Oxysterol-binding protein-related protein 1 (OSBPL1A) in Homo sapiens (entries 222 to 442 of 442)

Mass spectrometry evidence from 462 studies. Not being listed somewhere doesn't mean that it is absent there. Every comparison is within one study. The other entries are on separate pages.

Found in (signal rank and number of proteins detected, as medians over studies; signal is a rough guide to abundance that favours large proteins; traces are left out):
  bronchial epithelial cells (Homo sapiens with Severe acute respiratory syndrome-related coronavirus)  #3400 of 5400 (1 study)
  A2780 cells  #4000 of 7600 (2 studies, 3600 to 4400)
  fibroblasts (Homo sapiens with human cytomegalovirus)  #3700 of 6600 (1 study)
  iPSC-derived myoblasts  #3500 of 5700 (1 study)
  SKOV3-IP1 cells  #3700 of 6300 (1 study)
  breast  #4000 of 7300 (1 study)
  glioblastoma cells  #3800 of 6800 (4 studies, 2000 to 4100)
  MD55A3 cells  #4100 of 7700 (1 study)
  pancreatic tumor  #4200 of 8200 (2 studies, 3800 to 4700)
  HFFF-TERT fibroblasts (Homo sapiens with Human betaherpesvirus 5)  #3900 of 7000 (2 studies, 3500 to 4300)
  SIG-M5 cells  #3600 of 5800 (1 study)
  umbilical vein endothelial cells  #3800 of 6500 (1 study)
  bronchial epithelial cells (Homo sapiens with Severe acute respiratory syndrome coronavirus 2)  #3500 of 5400 (1 study)
  SK-MEL-239 cells  #3200 of 4700 (1 study)
  dermal microvascular endothelial cells  #3900 of 6700 (2 studies, 3600 to 4100)
  induced neurons  #4200 of 7600 (3 studies, 2800 to 4400)
  PANC-1 cells  #4200 of 7800 (3 studies, 4000 to 5300)
  H1299 cells  #4100 of 7500 (2 studies, 3600 to 4700)
  interventricular septum  #3500 of 5400 (1 study)
  kidney tubulointerstitium  #4000 of 6800 (1 study)
  HEK293 cells  #4100 of 7200 (20 studies, middle half 3500 to 4700)
  mobilized peripheral blood CD34+ cells  #4500 of 8300 (1 study)
  iPSC-derived cardiomyocytes  #4500 of 8600 (2 studies, 3600 to 5500)
  MFM223 and MDA-MB-231 cells  #4100 of 6900 (1 study)
  HT-29 cells  #4700 of 9100 (3 studies, 3800 to 6300)
  renal proximal tubular epithelial cells  #4300 of 7500 (1 study)
  microglia  #4200 of 7200 (1 study)
  THP-1 macrophages  #3700 of 5600 (3 studies, 2800 to 3800)
  bronchial epithelial cells  #3700 of 5500 (1 study)
  GAMG cells  #4100 of 6600 (1 study)
  sperm  #4100 of 6800 (2 studies, 3300 to 5000)
  OCI-AML3 cells  #3900 of 6000 (1 study)
  T24 cells  #4400 of 7700 (2 studies, 3100 to 5700)
  renal proximal tubular epithelial cells (Homo sapiens with BK polyomavirus)  #4400 of 7500 (1 study)
  cultured cancer cells  #4600 of 8300 (1 study)
  ME-1 cells  #3800 of 5800 (1 study)
  HT-1080 cells  #4800 of 8900 (1 study)
  fibroblasts  #4300 of 7300 (1 study)
  prostate cancer organoids  #4300 of 7100 (1 study)
  pancreas  #4100 of 6400 (1 study)
  HAP1 cells  #4500 of 7900 (4 studies, 3000 to 5400)
  U2OS cells  #4800 of 8700 (3 studies, 1500 to 5900)
  skin organoid epidermis  #4300 of 7100 (1 study)
  jejunal enteroids  #4200 of 6700 (1 study)
  SW480 cells  #4600 of 7900 (5 studies, 3000 to 5200)
  KG-1a cells  #4000 of 6000 (1 study)
  HFFF2 cells (Homo sapiens with Human betaherpesvirus 5)  #4200 of 6800 (1 study)
  SW1990 cells  #4300 of 7000 (1 study)
  metastatic pancreatic ductal adenocarcinoma tumor  #4300 of 7000 (1 study)
  hTERT RPE-1 cells  #4600 of 7800 (2 studies, 3600 to 5600)
  DLD-1 cells  #4600 of 7800 (4 studies, 2400 to 5900)
  Hep3B2.1-7 cells  #4200 of 6600 (1 study)
  iPSC-derived midbrain dopaminergic neurons  #4300 of 6800 (2 studies, 4000 to 4600)
  fibroblasts (Homo sapiens with Murine respirovirus)  #4500 of 7300 (1 study)
  SET-2 cells  #4000 of 5900 (1 study)
  osteosarcoma cells  #4400 of 7100 (1 study)
  vertebra  #4000 of 5700 (1 study)
  TT cells  #4700 of 8100 (1 study)
  iPSC-derived midbrain progenitor cells  #4300 of 6700 (1 study)
  T-ALL cells  #4600 of 7500 (1 study)
  SNU-423 cells  #4300 of 6600 (1 study)
  SW1463 cells  #4900 of 8600 (1 study)
  Calu-3 cells  #4600 of 7400 (2 studies, 4200 to 5100)
  kidney endothelial cells  #4900 of 8500 (1 study)
  pericytes  #4300 of 6500 (1 study)
  DAOY cells  #4500 of 7000 (1 study)
  A431 cells  #4800 of 8000 (2 studies, 4100 to 5600)
  osteoblasts  #4600 of 7100 (1 study)
  GP2d cells  #4500 of 6700 (1 study)
  N/TERT-1 keratinocytes  #4500 of 6900 (1 study)
  head and neck squamous cell carcinoma tumor  #5200 of 9200 (1 study)
  iPSC-derived astrocytes (Homo sapiens with JC polyomavirus)  #4700 of 7600 (1 study)
  LPS141 cells  #4400 of 6600 (1 study)
  iPSC-derived endothelial cells  #4500 of 6700 (1 study)
  prostate cancer cells  #5000 of 8400 (2 studies, 3500 to 6500)
  cultured breast cell line  #4600 of 6900 (1 study)
  A673 cells  #4400 of 6300 (1 study)
  Calu-3 cells (Homo sapiens with Severe acute respiratory syndrome coronavirus 2)  #4800 of 7400 (3 studies, 4200 to 4900)
  MCF10A cells  #4800 of 7400 (3 studies, 4100 to 5300)
  MEG-01 cells  #4800 of 7400 (1 study)
  Jurkat cells  #4800 of 7500 (1 study)
  LS1034 cells  #5000 of 7900 (1 study)
  HUVEC  #5400 of 8900 (2 studies, 5100 to 5600)
  SW620 cells  #4900 of 7300 (2 studies, 4700 to 5100)
  LX-2 cells  #4900 of 7300 (2 studies, 4800 to 4900)
  A-498 cells  #4900 of 7400 (1 study)
  SK-MEL-147 cells  #5100 of 8000 (1 study)
  LNCaP AI cells  #4700 of 6700 (1 study)
  1BR3-hTERT cells  #4900 of 7400 (1 study)
  HCT116 cells  #6000 of 11000 (1 study)
  Flp-In 293 cells  #5100 of 7700 (1 study)
  cholangiocytes  #5000 of 7500 (1 study)
  NCI-H1975 cells  #5200 of 7900 (1 study)
  colorectal tumor  #5800 of 10000 (1 study)
  NCI-H1568 cells  #4900 of 7200 (1 study)
  lung endothelial cells  #5400 of 8500 (1 study)
  SEM cells  #5300 of 8100 (1 study)
  293T cells (Homo sapiens with Severe acute respiratory syndrome coronavirus 2)  #5100 of 7600 (1 study)
  BLM cells  #5200 of 7700 (1 study)
  293T cells  #5300 of 7600 (1 study)
  brain endothelial cells  #5600 of 8500 (1 study)
  LP-1 cells  #5500 of 8100 (1 study)
  leukemic stem/progenitor cells  #5500 of 7800 (1 study)
  aortic endothelial cells  #5800 of 8600 (1 study)
  blood outgrowth endothelial cells  #5800 of 8300 (1 study)
  T-REx-293 cells  #6200 of 8900 (1 study)
  Huh7 cells  #7000 of 11000 (1 study)

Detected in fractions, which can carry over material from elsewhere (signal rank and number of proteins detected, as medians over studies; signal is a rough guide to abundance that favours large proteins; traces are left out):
  retinal pigment epithelium, mitochondria-enriched fraction  #230 of 4100 (1 study)
  angular gyrus, Sarkosyl-soluble fraction  #600 of 4000 (1 study)
  A549 cells, late endosomes (Homo sapiens with Influenza A virus)  #1100 of 7200 (1 study)
  HEK293T cells, lysosomes  #780 of 2700 (1 study)
  cerebral cortex, synaptoneurosomes  #1100 of 5400 (1 study)
  metastatic melanoma tissue, extracellular vesicles  #1200 of 6000 (1 study)
  spinal cord, synaptoneurosomes  #1300 of 5500 (1 study)
  foreskin fibroblasts, cytoplasm  #1500 of 5900 (1 study)

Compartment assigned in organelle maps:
  cytosol (UniProt gives late endosome)  U2OS cells, SGBS adipocytes, SGBS preadipocytes
  cytosol, including cytoskeleton (UniProt gives late endosome)  NCI-H322 cells, U251 cells

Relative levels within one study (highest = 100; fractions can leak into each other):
  HCC1187 cells 100, HCC1569 cells 86, SK-BR-3 cells 84, HCC1937 cells 77, down to MCF7 cells 47
  HCC38 cells 100, HCC1143 cells 71, T47D cells 51, HCC1419 cells 43, down to CAL-51 cells 26
  HCC1937 cells 100, HCC2157 cells 97, MDA-MB-468 cells 79, MDA-MB-231 cells 62, down to SUM185PE cells 41
  induced pluripotent stem cells 100, RKO cells 76, HT-29 cells 53
  foreskin fibroblasts 100, embryoid bodies 87, embryonic stem cells 49
  MM1 cells 100, Mono-Mac-6 cells 73, MM6 cells 41, THP-1 cells 39, down to NB4 cells 4
  G-361 cells 100, SK-MEL-3 cells 85, SK-MEL-1 cells 67, SH-4 cells 32, down to RPMI-7951 cells 25
  LC4-1 cells 100, Kasumi-9 cells 90, P30-OHKUBO cells 85, Kasumi-10 cells 82, down to CCRF-SB cells 18
  COR-L24 cells 100, TT cells 16, KYSE-270 cells 6, SU.86.86 cells 1
  A431 cells 100, SK-MEL-2 cells 66, Jurkat cells 56, NCI-H1975 cells 53, down to NCI-H2030 cells 17
  AsPC-1 cells 100, MIA PaCa-2 cells 26, HPAC cells 24, PANC-1 cells 22, down to Panc 10.05 cells 4
  NLF cells 100, NBL-S cells 85, SH-SY5Y cells 41
  fractions of neural stem cells: cytosol 100, whole 93, nucleus 39
  fractions of HEK293T cells: REEP5-positive ER membrane vesicles 100, microsomes 39, whole 24

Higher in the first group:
  22Rv1 prostate cancer cells vs benign RWPE-1 cells, both in MEM [human 22Rv1 prostate cancer cells vs human RWPE-1 benign prostate epithelial cells]: 1.9-fold (n=3)
  EBV infection (4 days) vs uninfected [primary B cells isolated from human peripheral blood and cultured]: 1.9-fold (n=3)
  EBV infection (7 days) vs uninfected [primary B cells isolated from human peripheral blood and cultured]: 2.2-fold (n=3)
  SARS-CoV-2 infection (24 h) vs mock [human Calu-3 cells]: 1.3-fold (n=3)
  hESC-macrophage engraftment vs no macrophages, day 3 [engineered cardiac microtissues from human embryonic stem cell-derived cardiomyocytes and fibroblasts]: 1.9-fold (n=7)
  Torin vs DMSO [cultured human cells (FamC set)]: 1.3-fold (n=4)
  rosiglitazone vs solvent control [adipocytes differentiated in culture from stromal vascular fraction cells of human subcutaneous adipose tissue]: 2.5-fold (n=7)
  embryoid bodies vs iPSCs [embryoid bodies differentiated from human hi12 iPSCs vs human hi12 induced pluripotent stem cells]: 1.4-fold (n=3)
  embryoid body differentiation vs undifferentiated stem cells [embryoid bodies differentiated from human HS980 embryonic stem cells vs human HS980 embryonic stem cells]: 1.7-fold (n=3)
  gefitinib-resistant HCC827/GR vs parental HCC827 [human HCC827 lung adenocarcinoma cells]: 2-fold (n=3)
  day 4 vs day 0 of neuronal differentiation [H9 human embryonic stem cells differentiating into induced neurons by NGN2 induction]: 1.3-fold (n=2)
  day 17 of differentiation vs day 0 [human induced pluripotent stem cells differentiated into keratinocytes in culture]: 1.7-fold (n=5)
  LNCaP prostate cancer cells vs benign RWPE-1 cells, both in MEM [human LNCaP prostate cancer cells vs human RWPE-1 benign prostate epithelial cells]: 2.2-fold (n=3)
  M2 macrophages vs monocytes [monocyte-derived myeloid cells from healthy human blood donors vs monocytes from healthy human blood donors]: 2.9-fold (n=3)
  co-culture with neural progenitor cells vs spheroids alone [human MCF-7 breast cancer cells FACS-sorted from 3D spheroids]: 1.6-fold (n=4)
  wild-type CXCR4 overexpression vs control [human MDA-MB-231 breast cancer cells]: 2-fold (n=3)
  ALKAL2 with lorlatinib vs ALKAL2 alone, 24 h [human NB1 neuroblastoma cells]: 1.4-fold (n=2)
  PC3 prostate cancer cells vs benign RWPE-1 cells, both in MEM [human PC3 prostate cancer cells vs human RWPE-1 benign prostate epithelial cells]: 3-fold (n=3)
  STAU1 knockdown vs control [human RD embryonal rhabdomyosarcoma cells]: 1.8-fold (n=3)
  day 3 vs day 0 of neuronal induction, 2D culture [human ReNcell neural stem cells differentiated into neurons]: 1.7-fold (n=2)
  day 8 vs day 0 of neuronal induction, 2D culture [human ReNcell neural stem cells differentiated into neurons]: 1.9-fold (n=2)
  day 18 vs day 0 of neuronal induction, 2D culture [human ReNcell neural stem cells differentiated into neurons]: 2-fold (n=2)
  day 3 vs day 0 of neuronal induction, 3D culture [human ReNcell neural stem cells differentiated into neurons]: 1.6-fold (n=2); this study has 2 more such comparisons
  differentiation for 10 days vs undifferentiated, wild type [human SH-SY5Y neuroblastoma cells]: 1.8-fold (n=3)
  2% DMSO vs N2B27 medium without DMSO [human naive pluripotent stem cells differentiated in 2D culture toward trophectoderm]: 1.6-fold

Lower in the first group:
  TGS1 knockdown vs control shRNA [human acute myeloid leukaemia cells]: 1.6-fold (n=3)
  Alzheimer's disease vs age-matched controls [angular gyrus of human brain, sarkosyl-insoluble fraction]: 1.6-fold (n=44)
  osteogenic induction for 14 days vs growth medium (day 0), mock control cells [human ASC/TERT1 adipose-derived mesenchymal stem cells carrying an empty vector]: 1.9-fold (n=3)
  osteogenic induction for 14 days vs growth medium (day 0), control shRNA cells [human ASC/TERT1 adipose-derived mesenchymal stem cells carrying a control shRNA vector]: 1.7-fold (n=3)
  differentiated cells vs stem cells [differentiated epithelial cells of human colon organoids grown in vitro vs stem cells of human colon organoids grown in vitro]: 1.7-fold (n=3)
  cerebral amyloid angiopathy vs non-demented controls (Braak 0-3) [frontal cortex tissue homogenates from human donors]: 1.5-fold (n=5)
  5 µM FRB56 vs untreated [patient-derived GNS166 glioma stem cells cultured as adherent neural stem cell cultures]: 1.8-fold (n=4)
  Zika virus infection vs mock, in empty-vector control cells [human Huh7.5 hepatoma cells transduced with lentivirus]: quantified only in control mock (n=4)
  induced hepatocytes vs iPSCs, both control [induced hepatocytes differentiated from human iPSCs in culture vs human induced pluripotent stem cells]: 1.7-fold (n=5)
  day 60 vs day 5 of maturation, wild type [human iPSC-derived cardiomyocytes]: 7.8-fold (n=3)
  day 7 of neuronal differentiation vs undifferentiated iPSCs [human KOLF2.1J iPSCs differentiated into neurons in culture]: 3.1-fold (n=5)
  day 10 of neuronal differentiation vs undifferentiated iPSCs [human KOLF2.1J iPSCs differentiated into neurons in culture]: 2.4-fold (n=5)
  day 14 of neuronal differentiation vs undifferentiated iPSCs [human KOLF2.1J iPSCs differentiated into neurons in culture]: 2.1-fold (n=5)
  day 1 vs day 0 of doxycycline-induced NGN3 differentiation [human NGN3-inducible iPSC-derived neurons (NGN3m line) differentiated in culture]: quantified only in Day 0 (n=3)
  day 3 vs day 0 of doxycycline-induced NGN3 differentiation [human NGN3-inducible iPSC-derived neurons (NGN3m line) differentiated in culture]: 1.7-fold (n=3)
  day 5 vs day 0 of doxycycline-induced NGN3 differentiation [human NGN3-inducible iPSC-derived neurons (NGN3m line) differentiated in culture]: quantified only in Day 0 (n=3)
  day 4 of differentiation vs day 0 iPSCs [human Ff-I01 iPSCs differentiated into hepatocyte-like cells in 2D culture]: 4.3-fold (n=2)
  day 7 of differentiation vs day 0 iPSCs [human Ff-I01 iPSCs differentiated into hepatocyte-like cells in 2D culture]: 4.4-fold (n=3)
  day 9 of differentiation vs day 0 iPSCs [human Ff-I01 iPSCs differentiated into hepatocyte-like cells in 2D culture]: 4.5-fold (n=3)
  day 11 of differentiation vs day 0 iPSCs [human Ff-I01 iPSCs differentiated into hepatocyte-like cells in 2D culture]: 4.4-fold (n=3); this study has 3 more such comparisons
  chronic BRAF-inhibitor resistant vs parental, both DMSO-treated [human K029A melanoma cells]: 4.6-fold (n=3)
  FGF4 (24 h) vs control [human MCF-7 breast cancer cells]: 1.5-fold (n=3)
  long-term estrogen-deprived (LTED) vs parental, both serum-starved and unstimulated [human MCF7 breast cancer cells]: 1.6-fold (n=3)
  tamoxifen-resistant (TAMR) vs parental, both serum-starved and unstimulated [human MCF7 breast cancer cells]: 2.8-fold (n=3)
  long-term estrogen-deprived (LTED) cells in their own estrogen-free medium vs parental cells in normal medium [human MCF7 breast cancer cells]: 1.5-fold (n=3)
  tamoxifen-resistant (TAMR) cells with 4-hydroxytamoxifen vs parental cells in normal medium [human MCF7 breast cancer cells]: 2.4-fold (n=3)
  dexamethasone plus spironolactone 10 µM vs solvent control [human MM1.S multiple myeloma cells]: 1.7-fold (n=4)
  M1 polarization (LPS + IFN-gamma) vs M2 polarization (IL-4 + IL-13) [in vitro polarized macrophages derived from blood monocytes of healthy donors]: 2-fold (n=3)
  CAF-induced MDSC vs immature dendritic cells [monocyte-derived myeloid cells from healthy human blood donors]: 2.7-fold (n=3)
  ALKAL2 (24 h) vs untreated [human NB1 neuroblastoma cells]: 1.3-fold (n=2)
  48 h after enzymatic dissociation vs undissociated monolayer [human induced pluripotent stem cell-derived retinal pigment epithelium monolayers]: 1.8-fold (n=3)
  palbociclib alone (enlarged) vs palbociclib plus Torin1 for 6 days [human RPE1 cells arrested in G1 with palbociclib]: 1.5-fold (n=3)
  10 µM TBBPA vs DMSO (8 days) [in vitro differentiated human SGBS adipocytes]: 1.6-fold (n=4)
  differentiated vs undifferentiated, wild type [human SH-SY5Y neuroblastoma cells]: 1.7-fold (n=3)
  TBXT-inhibiting DARPin D4 vs control DARPin E3_5, both with non-targeting sgRNA [human UM-Chor1 chordoma cells expressing Cas9]: 1.7-fold (n=3)

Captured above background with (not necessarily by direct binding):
  V5-MOSPD2 pull-down vs untagged control pull-down [anti-V5 nanobody pull-downs from Toxoplasma gondii ME49-infected human foreskin fibroblasts]: quantified only in V5-MOSPD2 bait (n=2)
  HA lysosome IP vs FLAG control IP, both DMSO-treated [lysosome immunoprecipitates (LysoIP, HA-tagged) from patient-derived glioblastoma stem-like cells vs FLAG-tag control immunoprecipitates from patient-derived glioblastoma stem-like cells]: quantified only in HA DMSO (n=4)
  HA lysosome IP vs FLAG control IP, both mepazine-treated [lysosome immunoprecipitates (LysoIP, HA-tagged) from patient-derived glioblastoma stem-like cells vs FLAG-tag control immunoprecipitates from patient-derived glioblastoma stem-like cells]: quantified only in HA mepazine (n=4)
  lysosomal APEX2 (LAMP1) vs cytosolic APEX2 (NES) [streptavidin pull-downs of APEX2-biotinylated proteins from human HEK293T cells]: 9.3-fold (n=3)
  late endosome/lysosome APEX2 (LAMTOR1) vs cytosolic APEX2 (NES) [streptavidin pull-downs of APEX2-biotinylated proteins from human HEK293T cells]: 4.8-fold (n=3)

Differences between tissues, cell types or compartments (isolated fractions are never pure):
  late vs early endosomes, infected without amphotericin B [Homo sapiens A549 cells]: 4.2-fold higher (n=3)
  milk fat globule membrane fraction vs intact milk fat globules [washed milk fat globules from human breast milk]: 3.5-fold higher (n=12)
  isolated cerebral vessels vs bulk cortical tissue [cortical brain tissue of healthy adult humans]: 7.3-fold lower (n=4)
  fibroblasts vs iPSCs [Homo sapiens]: 1.5-fold higher (n=3)
  foreskin fibroblasts vs H9 embryonic stem cells [Homo sapiens]: 1.4-fold higher (n=3)
  foreskin fibroblasts vs HS980 embryonic stem cells [Homo sapiens]: 2.1-fold higher (n=3)
  HCT116 vs HCT15 cells, both with BSA vehicle [Homo sapiens]: quantified only in HCT15 BSA (n=6)
  microsomes vs cell lysate [human HEK293T cells expressing cleavable epitope-tagged REEP5]: 1.5-fold higher (n=3)
  HT-29 cells vs iPSCs [Homo sapiens]: 1.9-fold lower (n=3)
  HUVECs vs iPSCs [Homo sapiens]: 5.4-fold lower (n=3)
  nucleus vs whole cell input [human neural stem cells]: 2.3-fold lower (n=4)
  nucleus vs cytosol [human neural stem cells]: 2.5-fold lower (n=4)
  RKO cells vs iPSCs [Homo sapiens]: 1.3-fold lower (n=3)
  fast-twitch vs slow-twitch fibers, before training [Homo sapiens skeletal muscle fibers]: 1.6-fold higher (n=5)

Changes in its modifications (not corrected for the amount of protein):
  S45 phosphorylation (Q9BXW6): 10% serum (10 min) vs untreated [human cardiac myocytes (HCM) in culture]: 3.8-fold lower (n=4)
  S499 phosphorylation (Q9BXW6): HBSS starvation (1 h) vs fed DMEM [human A549 cells]: 1.7-fold lower (n=6)
  S499 phosphorylation (Q9BXW6): 10% serum (10 min) vs untreated [human HaCaT cells]: 3.4-fold higher (n=4)
  S499 phosphorylation (Q9BXW6): monkeypox virus infection (12 h) vs mock [human foreskin fibroblast HFF-1 cells]: 1.6-fold higher (n=5)
  S499 phosphorylation (Q9BXW6): cisplatin for 24 h vs untreated, V5-CT45 cells [human OVCAR5 ovarian cancer cells]: 1.7-fold lower (n=4)
  S499 phosphorylation (Q9BXW6): 2 µM rosiglitazone vs solvent control [differentiated human SGBS adipocytes at day 12]: 2.1-fold higher (n=4)
  S499 phosphorylation (Q9BXW6): differentiated adipocytes (solvent) vs preadipocytes [differentiated human SGBS adipocytes at day 12 vs human SGBS preadipocytes]: 2.5-fold higher (n=4)
  S509 phosphorylation (Q9BXW6): vvDD-IL2 vaccinia virus infection vs mock [human PANC-1 pancreatic carcinoma cells]: 1.6-fold higher (n=4)
  S890 phosphorylation (Q9BXW6): USP7 inhibitor (4 h) vs untreated [human retinal pigment epithelial cells]: 1.3-fold lower (n=2)
  S890 phosphorylation (Q9BXW6): okadaic acid vs untreated [human retinal pigment epithelial cells]: 1.6-fold lower (n=3)
  T496 phosphorylation (Q9BXW6): 10% serum (10 min) vs untreated [human cardiac myocytes (HCM) in culture]: 12-fold higher (n=4)